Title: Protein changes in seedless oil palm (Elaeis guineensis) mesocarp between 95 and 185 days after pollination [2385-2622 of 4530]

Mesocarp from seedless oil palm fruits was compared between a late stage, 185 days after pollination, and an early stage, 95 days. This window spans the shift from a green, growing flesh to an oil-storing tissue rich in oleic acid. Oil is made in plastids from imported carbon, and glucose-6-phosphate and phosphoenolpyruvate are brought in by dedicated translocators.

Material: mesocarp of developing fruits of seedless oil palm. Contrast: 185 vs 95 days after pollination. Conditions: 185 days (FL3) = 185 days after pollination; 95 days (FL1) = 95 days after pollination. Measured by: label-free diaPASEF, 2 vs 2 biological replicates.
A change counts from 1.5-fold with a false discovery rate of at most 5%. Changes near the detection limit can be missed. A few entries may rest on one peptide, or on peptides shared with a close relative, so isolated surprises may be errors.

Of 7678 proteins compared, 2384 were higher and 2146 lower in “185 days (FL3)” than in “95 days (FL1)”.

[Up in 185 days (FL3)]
Gene or accession	Name	Fold change	q
ncbi_105056381	XP_010936858.1 LOW QUALITY PROTEIN: putative 3,4-dihydroxy-2-butanone kinase	2.6×	0.0003
ncbi_105052375	XP_010931462.1 NADH--cytochrome b5 reductase 1	2.6×	0.002
ncbi_105049452	XP_010927398.1 protein YIPF6 homolog	2.6×	0.007
ncbi_105054277	XP_010934071.1 long chain base biosynthesis protein 1b	2.6×	0.002
ncbi_105045667	XP_010922333.1 protein TRIGALACTOSYLDIACYLGLYCEROL 2, chloroplastic	2.6×	0.001
ncbi_105059112	XP_010940629.1 cell division cycle protein 48 homolog	2.6×	0.002
ncbi_105046462	XP_010923361.1 tubulin alpha-3 chain	2.6×	0.0007
ncbi_105033411	XP_010906497.1 protein TRIGALACTOSYLDIACYLGLYCEROL 3, chloroplastic isoform X1	2.6×	0.003
ncbi_105043037	XP_010918745.1 bifunctional L-3-cyanoalanine synthase/cysteine synthase 1, mitochondrial	2.6×	0.0002
ncbi_105035832	XP_010910159.1 acyl transferase 4	2.6×	0.003
ncbi_105036458	XP_010910529.1 purple acid phosphatase isoform X1	2.6×	0.0008
ncbi_105044468	XP_010920685.1 2-oxoglutarate dehydrogenase, mitochondrial	2.5×	0.0002
ncbi_105036327	XP_010910401.1 uncharacterized protein LOC105036327	2.5×	0.0007
ncbi_105035214	XP_029117707.1 importin beta-like SAD2 isoform X1	2.5×	0.0007
ncbi_105042801	XP_010918423.1 trafficking protein particle complex subunit 13 isoform X1	2.5×	0.01
ncbi_105050121	XP_010928311.1 putative chloride channel-like protein CLC-g	2.5×	0.003
ncbi_105049442	XP_010927382.1 actin-2	2.5×	0.008
ncbi_105042287	XP_010917723.1 cysteine synthase	2.5×	0.0003
ncbi_105041289	XP_010916494.1 GTPase activating protein 1	2.5×	0.008
ncbi_105033452	XP_010906578.1 PTI1-like tyrosine-protein kinase At3g15890	2.5×	0.009
ncbi_105034409	XP_019702554.1 LOW QUALITY PROTEIN: ubiquitin-activating enzyme E1 1-like	2.5×	0.0008
ncbi_105036939	XP_010910956.1 serine racemase, partial	2.5×	0.002
ncbi_105035134	XP_010908865.1 FT-interacting protein 3-like	2.5×	0.007
ncbi_105047281	XP_010924442.1 hexokinase-2 isoform X1	2.5×	0.008
ncbi_105044587	XP_010921576.1 coatomer subunit beta'-1 isoform X1	2.5×	0.0006
ncbi_105048922	XP_010926713.1 dynamin-related protein 3A	2.5×	0.0007
ncbi_105061160	XP_010943422.1 uncharacterized protein At1g32220, chloroplastic	2.5×	0.001
ncbi_105049883	XP_010927965.1 ER membrane protein complex subunit 4	2.5×	0.003
ncbi_105032335	XP_010905057.1 valine--tRNA ligase, chloroplastic/mitochondrial 2	2.5×	0.006
ncbi_105050475	XP_010928813.1 probable plastid-lipid-associated protein 13, chloroplastic	2.5×	0.0002
ncbi_105045400	XP_010921968.1 isoleucine--tRNA ligase, cytoplasmic isoform X1	2.5×	0.002
ncbi_105035203	XP_010908964.1 3beta-hydroxysteroid-dehydrogenase/decarboxylase isoform X1	2.5×	0.005
ncbi_105041914	XP_010917284.1 transmembrane 9 superfamily member 2	2.5×	0.005
ncbi_105057347	XP_019706221.1 methylcrotonoyl-CoA carboxylase subunit alpha, mitochondrial isoform X1	2.5×	0.03
ncbi_105049882	XP_010927963.1 glutamate--glyoxylate aminotransferase 2	2.5×	0.009
ncbi_105058570	XP_010939835.1 spliceosome-associated protein 130 A	2.5×	0.003
ncbi_105044051	XP_010920132.2 alpha-mannosidase isoform X1	2.5×	0.0003
ncbi_105053773	XP_029123390.1 peptidyl-prolyl cis-trans isomerase FKBP16-4, chloroplastic	2.5×	0.004
ncbi_105055782	XP_010936072.1 protein ILITYHIA	2.5×	0.002
ncbi_105044361	XP_010920526.1 protein TOC75-3, chloroplastic	2.5×	0.0005
ncbi_105035492	XP_010909367.1 dnaJ protein ERDJ2	2.5×	0.001
ncbi_105052441	XP_010931545.1 cytochrome P450 98A2	2.5×	0.0005
ncbi_105048835	XP_010926600.2 4-coumarate--CoA ligase-like 5 isoform X1	2.5×	0.006
ncbi_105056924	XP_010937598.1 oxysterol-binding protein-related protein 3C isoform X1	2.5×	0.0008
ncbi_105049208	XP_010927081.1 myosin-9	2.5×	0.0002
ncbi_105054846	XP_010934764.1 tubulin beta chain	2.5×	0.0006
ncbi_105058158	XP_010939295.1 probable LRR receptor-like serine/threonine-protein kinase At2g16250	2.5×	0.002
ncbi_105047677	XP_010925018.1 glycine dehydrogenase (decarboxylating), mitochondrial	2.5×	0.007
ncbi_105042823	XP_010918463.1 LOW QUALITY PROTEIN: vacuolar-sorting protein BRO1	2.5×	0.0004
ncbi_105051500	XP_029122424.1 glutamine-dependent NAD(+) synthetase isoform X1	2.5×	0.02
ncbi_105033920	XP_010907208.1 uncharacterized protein LOC105033920	2.5×	0.002
ncbi_105059019	XP_010940451.1 K(+) efflux antiporter 2, chloroplastic	2.5×	0.003
ncbi_105034729	XP_010908287.1 protein EXPORTIN 1A isoform X1	2.5×	0.002
ncbi_105053193	XP_010932577.1 uncharacterized protein LOC105053193	2.5×	0.0007
ncbi_105054938	XP_010934891.1 protein TRIGALACTOSYLDIACYLGLYCEROL 4, chloroplastic	2.5×	0.03
ncbi_105040386	XP_010915190.1 hexokinase-2	2.5×	0.001
ncbi_105056562	XP_019710058.1 cullin-3A isoform X1	2.5×	0.007
ncbi_105056641	XP_010937208.1 spliceosome-associated protein 130 A	2.5×	0.001
ncbi_105044407	XP_010920588.1 protein TRIGALACTOSYLDIACYLGLYCEROL 2, chloroplastic	2.5×	0.001
ncbi_105053761	XP_010933338.1 E3 ubiquitin-protein ligase UPL3	2.5×	0.003
ncbi_105035506	XP_010909381.1 uncharacterized protein LOC105035506	2.5×	0.0008
ncbi_105055608	XP_010935788.1 puromycin-sensitive aminopeptidase isoform X1	2.5×	0.0007
ncbi_105038335	XP_010912406.1 actin-101	2.5×	0.0002
ncbi_105040362	XP_010915151.1 uncharacterized protein LOC105040362	2.5×	0.001
ncbi_105032968	XP_010905878.1 uncharacterized protein LOC105032968 isoform X1	2.5×	0.0009
ncbi_105038362	XP_010912456.1 importin subunit beta-1	2.5×	0.0003
ncbi_105047668	XP_010925004.1 transmembrane 9 superfamily member 7	2.5×	0.002
ncbi_105053168	XP_010932529.1 LOW QUALITY PROTEIN: nicastrin	2.5×	0.007
ncbi_105049876	XP_010927959.1 nucleoid-associated protein At2g24020, chloroplastic	2.5×	0.0005
ncbi_105046522	XP_010923429.2 sulfite reductase [ferredoxin], chloroplastic	2.5×	0.0004
ncbi_105046138	XP_010922963.1 inositol phosphorylceramide glucuronosyltransferase 1	2.5×	0.002
ncbi_105047732	XP_010925091.1 aldehyde dehydrogenase family 2 member C4	2.5×	0.002
ncbi_105053892	XP_010933528.1 dynamin-related protein 1E	2.4×	0.001
ncbi_105047601	XP_010924894.1 importin subunit beta-1	2.4×	0.001
ncbi_105055609	XP_010935791.1 2-methyl-6-phytyl-1,4-hydroquinone methyltransferase 1, chloroplastic	2.4×	0.005
ncbi_105051182	XP_019708342.1 norbelladine 4'-O-methyltransferase	2.4×	0.001
ncbi_105049303	XP_010927213.1 eukaryotic initiation factor 4A-2	2.4×	0.008
ncbi_105046356	XP_029120701.1 probable mannose-1-phosphate guanylyltransferase 1 isoform X1	2.4×	0.002
ncbi_105053711	XP_010933271.1 protein RETICULATA-RELATED 1, chloroplastic isoform X1	2.4×	0.002
ncbi_105056313	XP_010936771.1 acetyl-CoA acetyltransferase, cytosolic 1	2.4×	0.0003
ncbi_114914306	XP_029121130.1 RWD domain-containing protein 1-like isoform X1	2.4×	0.004
ncbi_105031971	XP_010904579.1 electron transfer flavoprotein subunit beta, mitochondrial isoform X1	2.4×	0.002
ncbi_12079426	YP_006073143.1 ribosomal protein S3	2.4×	0.04
ncbi_105052244	XP_010931297.1 paramyosin	2.4×	0.002
ncbi_105033870	XP_010907133.1 probable aspartyl aminopeptidase isoform X1	2.4×	0.002
ncbi_105034199	XP_010907555.1 ankycorbin-like	2.4×	0.003
ncbi_105042494	XP_010918036.1 uncharacterized protein LOC105042494	2.4×	0.0004
ncbi_105045308	XP_029120470.1 ATP-dependent Clp protease ATP-binding subunit ClpA homolog CD4B, chloroplastic isoform X1	2.4×	0.001
ncbi_105056466	XP_010936977.1 alpha/beta hydrolase domain-containing protein WAV2 isoform X1	2.4×	0.003
ncbi_105059533	XP_010941161.1 uncharacterized protein LOC105059533 isoform X1	2.4×	0.003
ncbi_105060509	XP_010942549.1 110 kDa U5 small nuclear ribonucleoprotein component CLO	2.4×	0.003
ncbi_105053984	XP_010933645.1 coatomer subunit alpha-1	2.4×	0.003
ncbi_105053612	XP_010933163.1 uncharacterized protein LOC105053612	2.4×	0.0009
ncbi_105049109	XP_010926970.1 uncharacterized protein LOC105049109	2.4×	0.002
ncbi_105050075	XP_010928237.1 pyrophosphate--fructose 6-phosphate 1-phosphotransferase subunit beta	2.4×	0.002
ncbi_105034081	XP_010907405.1 UPF0051 protein in atpA 3'region	2.4×	0.002
ncbi_105032581	XP_029116887.1 anthranilate synthase alpha subunit 1, chloroplastic isoform X1	2.4×	0.0007
ncbi_105035742	XP_010909716.1 zinc finger CCCH domain-containing protein 24	2.4×	0.01
ncbi_105060540	XP_010942603.1 acetyl-CoA acetyltransferase, cytosolic 1	2.4×	0.0007
ncbi_105054207	XP_010933967.1 2-C-methyl-D-erythritol 2,4-cyclodiphosphate synthase, chloroplastic isoform X1	2.4×	0.001
ncbi_105057104	XP_010937863.1 glutamate--cysteine ligase A, chloroplastic	2.4×	0.006
ncbi_105045179	XP_010921653.1 uncharacterized protein LOC105045179	2.4×	0.004
ncbi_105034762	XP_010908336.1 guanosine nucleotide diphosphate dissociation inhibitor 1	2.4×	0.002
ncbi_105044658	XP_029120279.1 nuclear transcription factor Y subunit B-1 isoform X1	2.4×	0.03
ncbi_105049197	XP_010927065.1 villin-5 isoform X1	2.4×	0.04
ncbi_105046761	XP_010923772.1 tubulin beta chain	2.4×	0.003
ncbi_105059936	XP_010941762.1 sucrose-phosphatase 2	2.4×	0.002
ncbi_105052849	XP_010932111.1 vacuolar protein sorting-associated protein 26B isoform X1	2.4×	0.007
ncbi_105032063	XP_010904707.1 COP9 signalosome complex subunit 2	2.4×	0.004
ncbi_105055047	XP_010935046.1 ER lumen protein-retaining receptor erd-2.2	2.4×	0.003
ncbi_105044409	XP_010920591.1 metallothionein-like protein type 2	2.4×	0.002
ncbi_105037348	XP_010925610.2 aspartate aminotransferase, mitochondrial	2.4×	0.001
ncbi_105049008	XP_010926845.1 uncharacterized protein LOC105049008 isoform X1	2.4×	0.006
ncbi_105048548	XP_010926189.1 uncharacterized protein LOC105048548	2.4×	0.01
ncbi_105042572	XP_010918160.1 UDP-glucose 4-epimerase GEPI48	2.4×	0.004
ncbi_105054083	XP_010933787.1 cytochrome b5	2.4×	0.0005
ncbi_105054103	XP_010933831.1 plant UBX domain-containing protein 10	2.4×	0.003
ncbi_105057156	NP_001306843.1 UDP-arabinopyranose mutase 1	2.4×	0.0006
ncbi_105034593	XP_010908105.1 tubulin beta-2 chain	2.4×	0.0003

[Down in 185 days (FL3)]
Id	Description	Fold change	q
ncbi_105042395	XP_010917882.1 EEF1A lysine methyltransferase 1 isoform X1	2.6×	0.003
ncbi_105032148	XP_010904815.1 uncharacterized protein LOC105032148	2.6×	0.003
ncbi_105042230	XP_010917651.1 sec-independent protein translocase protein TATA, chloroplastic isoform X1	2.6×	0.0007
ncbi_105040368	XP_010915158.1 histone deacetylase 1	2.6×	0.04
ncbi_105044190	XP_010920306.1 eukaryotic translation initiation factor	2.6×	0.01
ncbi_105056465	XP_010936975.1 PHD finger protein ALFIN-LIKE 3 isoform X1	2.6×	0.01
ncbi_105041605	XP_010916861.2 LOW QUALITY PROTEIN: UDP-glycosyltransferase 88F3-like	2.6×	0.001
ncbi_105050563	XP_029122197.1 proliferating cell nuclear antigen	2.6×	0.0008
ncbi_105043392	XP_010919221.1 xyloglucan endotransglucosylase/hydrolase protein 31	2.6×	0.002
ncbi_105057576	XP_010938522.1 iron-sulfur assembly protein IscA-like 2, mitochondrial	2.6×	0.0007
ncbi_105052361	XP_010931445.1 uncharacterized protein LOC105052361 isoform X1	2.6×	0.01
ncbi_105036725	XP_019703230.1 multiple organellar RNA editing factor 2, chloroplastic	2.6×	0.003
ncbi_105054572	XP_010934408.1 probable inactive purple acid phosphatase 29	2.6×	0.0008
ncbi_105038113	XP_010912111.1 sericin 1	2.6×	0.002
ncbi_105034911	XP_010908542.1 uncharacterized protein LOC105034911 isoform X1	2.6×	0.002
ncbi_105038674	XP_019703365.1 LOW QUALITY PROTEIN: heat shock 70 kDa protein 6, chloroplastic-like	2.6×	0.0007
ncbi_105053084	XP_010932409.1 60S ribosomal protein L27a-3	2.6×	0.007
ncbi_105042443	XP_010917969.1 30S ribosomal protein S20, chloroplastic	2.6×	0.004
ncbi_105037873	XP_010911792.1 probable pectinesterase/pectinesterase inhibitor 51	2.6×	0.003
ncbi_105042377	XP_010917855.1 inactive protein RESTRICTED TEV MOVEMENT 2	2.6×	0.002
ncbi_105052178	XP_010931214.1 ultraviolet-B receptor UVR8 isoform X1	2.6×	0.002
ncbi_105046081	XP_010922880.1 zinc finger protein VAR3, chloroplastic	2.6×	0.005
ncbi_105035631	XP_010909545.1 uncharacterized protein LOC105035631 isoform X1	2.6×	0.002
ncbi_105038042	XP_010912029.1 PI-PLC X domain-containing protein At5g67130 isoform X1	2.5×	0.0005
ncbi_105048686	XP_029121444.1 uncharacterized protein LOC105048686 isoform X1	2.5×	0.008
ncbi_105044078	XP_010920177.1 glycine-rich protein 2	2.5×	0.004
ncbi_105054480	XP_010934306.1 60S ribosomal protein L14-2 isoform X1	2.5×	0.001
ncbi_105045280	XP_010921812.1 40S ribosomal protein S21	2.5×	0.0002
ncbi_105060310	XP_010942279.2 uncharacterized protein At4g37920	2.5×	0.04
ncbi_105056271	XP_010936710.1 uncharacterized protein LOC105056271	2.5×	0.004
ncbi_105044285	XP_010920408.1 60S ribosomal protein L12	2.5×	0.0002
ncbi_105053063	XP_010932385.1 uncharacterized protein LOC105053063	2.5×	0.005
ncbi_105045140	XP_010921602.1 60S ribosomal protein L19-3	2.5×	0.0007
ncbi_105034396	XP_010907841.1 protein MODIFIER OF SNC1 11	2.5×	0.008
ncbi_105047935	XP_019704856.1 peptidyl-prolyl cis-trans isomerase CYP38, chloroplastic isoform X1	2.5×	0.01
ncbi_105036153	XP_010910204.1 probable carboxylesterase 15	2.5×	0.009
ncbi_105045682	XP_010922352.1 uncharacterized protein OsI_027940 isoform X1	2.5×	0.001
ncbi_105033079	XP_010906035.1 40S ribosomal protein S15	2.5×	0.0002
ncbi_105047242	XP_010924377.1 thioredoxin-like protein CITRX, chloroplastic	2.5×	0.001
ncbi_105046410	XP_029120788.1 uncharacterized protein C6C3.02c isoform X1	2.5×	0.0008
ncbi_105054280	XP_010934074.1 phosphoglucomutase, chloroplastic	2.5×	0.0003
ncbi_105059448	XP_010941043.1 40S ribosomal protein S20-2	2.5×	0.006
ncbi_105056099	XP_010936482.1 probable small nuclear ribonucleoprotein G	2.5×	0.01
ncbi_105041905	XP_010917276.1 universal stress protein PHOS32	2.5×	0.0008
ncbi_105056934	XP_010937618.1 triosephosphate isomerase, cytosolic	2.5×	0.0002
ncbi_105035576	XP_010909478.1 uncharacterized protein LOC105035576	2.5×	0.007
ncbi_105032092	XP_010904747.1 60S ribosomal protein L30	2.5×	0.005
ncbi_105038668	XP_010912845.1 succinate dehydrogenase subunit 5, mitochondrial isoform X1	2.5×	0.001
ncbi_105058623	XP_010939907.1 60S ribosomal protein L27a-3	2.5×	0.001
ncbi_105059868	XP_010941652.2 style cell-cycle inhibitor 1-A isoform X1	2.5×	0.002
ncbi_105058122	XP_010939222.1 cytosolic sulfotransferase 12	2.5×	0.03
ncbi_114912677	XP_029116207.1 uncharacterized protein LOC114912677	2.5×	0.004
ncbi_105034815	XP_010908414.1 monocopper oxidase-like protein SKU5	2.5×	0.002
ncbi_105039016	XP_010913291.1 nuclear transcription factor Y subunit C-6	2.5×	0.03
ncbi_105051760	XP_010930654.1 SAL1 phosphatase	2.5×	0.0003
ncbi_105034814	XP_029117560.1 aspartic proteinase-like protein 2 isoform X1	2.5×	0.003
ncbi_105050338	XP_029121996.1 heat shock factor-binding protein isoform X1	2.5×	0.001
ncbi_105057776	XP_010938772.2 probable prefoldin subunit 5	2.5×	0.004
ncbi_105046968	XP_029120955.1 frataxin, mitochondrial isoform X1	2.5×	0.0004
ncbi_105033083	XP_010906039.1 histone H1	2.5×	0.0003
ncbi_105036417	XP_010910483.2 general transcription factor IIE subunit 1	2.5×	0.002
ncbi_105044673	XP_010920953.1 50S ribosomal protein L10, chloroplastic	2.5×	0.001
ncbi_105044747	XP_010921045.1 PRA1 family protein B3	2.5×	0.001
ncbi_105054742	XP_010934628.1 heat shock protein 83	2.5×	0.0009
ncbi_105040945	XP_010916008.1 uncharacterized protein At4g28440	2.5×	0.001
ncbi_105047317	XP_010924497.1 far upstream element-binding protein 1	2.5×	0.0003
ncbi_105047775	XP_010925150.1 uncharacterized protein LOC105047775 isoform X1	2.5×	0.002
ncbi_105032521	XP_010905287.1 secretory carrier-associated membrane protein 2 isoform X1	2.5×	0.005
ncbi_105040541	XP_010915407.1 lachrymatory-factor synthase	2.5×	0.0009
ncbi_105057716	XP_010938712.1 probable nucleolar protein 5-2	2.5×	0.001
ncbi_105048706	XP_010926423.3 smoothelin-like	2.5×	0.002
ncbi_105049242	XP_010927122.1 leucine-rich repeat extensin-like protein 2	2.5×	0.001
ncbi_105041847	XP_019704871.1 splicing factor 3B subunit 1	2.5×	0.007
ncbi_105037979	XP_010911931.1 60S ribosomal protein L28-2	2.5×	0.0007
ncbi_105053988	XP_010933652.1 uncharacterized protein LOC105053988 isoform X1	2.5×	0.004
ncbi_105059289	XP_010940835.1 60S acidic ribosomal protein P1 isoform X1	2.5×	0.03
ncbi_105039832	XP_010914424.1 40S ribosomal protein S21	2.5×	0.0004
ncbi_105047125	XP_029120969.1 proline-, glutamic acid- and leucine-rich protein 1	2.5×	0.0009
ncbi_105038886	XP_010913108.1 40S ribosomal protein S8 isoform X1	2.5×	0.0009
ncbi_105055964	XP_029123660.1 LOW QUALITY PROTEIN: scopoletin glucosyltransferase-like	2.5×	0.001
ncbi_105032440	XP_010905197.1 SNF1-related protein kinase regulatory subunit gamma-1	2.5×	0.0006
ncbi_105057469	XP_010938387.1 peter Pan-like protein	2.5×	0.04
ncbi_105057505	XP_010938437.1 psbP domain-containing protein 7, chloroplastic	2.5×	0.002
ncbi_105047607	XP_010924904.1 uncharacterized protein LOC105047607	2.5×	0.003
ncbi_105042772	XP_010918395.1 far upstream element-binding protein 3	2.5×	0.0004
ncbi_105043639	XP_010919566.1 uncharacterized protein LOC105043639	2.4×	0.003
ncbi_105060511	XP_010942550.1 calcineurin B-like protein 3 isoform X1	2.4×	0.02
ncbi_105041067	XP_010916160.1 uncharacterized protein LOC105041067	2.4×	0.003
ncbi_105052526	XP_010931659.1 60S ribosomal protein L22-2	2.4×	0.0002
ncbi_105033641	XP_010906823.2 protein LIGHT-DEPENDENT SHORT HYPOCOTYLS 6	2.4×	0.004
ncbi_105040890	XP_019704842.1 LOW QUALITY PROTEIN: protein TSS	2.4×	0.004
ncbi_105048210	XP_010925747.1 uncharacterized protein LOC105048210	2.4×	0.003
ncbi_105037222	XP_010911215.1 probably inactive leucine-rich repeat receptor-like protein kinase At5g48380	2.4×	0.03
ncbi_105047197	XP_010924318.2 uncharacterized protein LOC105047197 isoform X1	2.4×	0.002
ncbi_105055901	XP_010936221.2 cytochrome c oxidase subunit 6a, mitochondrial	2.4×	0.0004
ncbi_105039851	XP_029118773.1 NADH dehydrogenase [ubiquinone] iron-sulfur protein 5-B-like	2.4×	0.009
ncbi_105042672	XP_010918272.1 L-type lectin-domain containing receptor kinase IV.1-like	2.4×	0.02
ncbi_105045532	XP_019705875.1 uncharacterized protein At4g28440-like isoform X1	2.4×	0.003
ncbi_105053051	XP_010932359.1 KH domain-containing protein At4g18375 isoform X1	2.4×	0.009
ncbi_105037580	XP_010911527.2 probable leucine-rich repeat receptor-like protein kinase At1g35710, partial	2.4×	0.03
ncbi_105047843	XP_010925249.1 cytochrome c oxidase subunit 5b-2, mitochondrial	2.4×	0.0003
ncbi_105045683	XP_010922348.1 60S ribosomal protein L36-3	2.4×	0.0006
ncbi_105042431	XP_019704858.1 nuclear pore complex protein NUP1 isoform X1	2.4×	0.002
ncbi_105056627	XP_010937193.1 40S ribosomal protein S2-3	2.4×	0.02
ncbi_105032323	XP_010905039.1 enhancer of rudimentary homolog isoform X1	2.4×	0.001
ncbi_105052311	XP_010931382.1 mediator of RNA polymerase II transcription subunit 10b isoform X1	2.4×	0.02
ncbi_105049269	XP_010927169.1 UDP-N-acetylglucosamine transferase subunit ALG13 homolog isoform X1	2.4×	0.002
ncbi_105050036	XP_029121928.1 WPP domain-interacting protein 2 isoform X1	2.4×	0.006
ncbi_105054190	XP_010933938.1 ubiquitin fusion degradation protein 1 homolog isoform X1	2.4×	0.006
ncbi_105036232	XP_010910299.1 60S ribosomal protein L27a-3	2.4×	0.02
ncbi_105037663	XP_010911608.1 short-chain dehydrogenase reductase 3b	2.4×	0.005
ncbi_105056077	XP_010936447.1 probable 6-phosphogluconolactonase 2	2.4×	0.004
ncbi_105048281	XP_010925847.1 ras-related protein Rab7	2.4×	0.01
ncbi_105056876	XP_019710108.1 probable beta-D-xylosidase 7	2.4×	0.0002
ncbi_105032797	XP_010905666.1 30S ribosomal protein S10, chloroplastic	2.4×	0.002
ncbi_105058903	XP_010940274.1 probable adenylate kinase 1, chloroplastic	2.4×	0.005
ncbi_105056384	XP_010936863.1 purple acid phosphatase 3	2.4×	0.007
ncbi_105041698	XP_010916995.1 co-chaperone protein p23-1	2.4×	0.002
ncbi_105037578	XP_010911525.3 protein IN2-1 homolog B isoform X1	2.4×	0.0002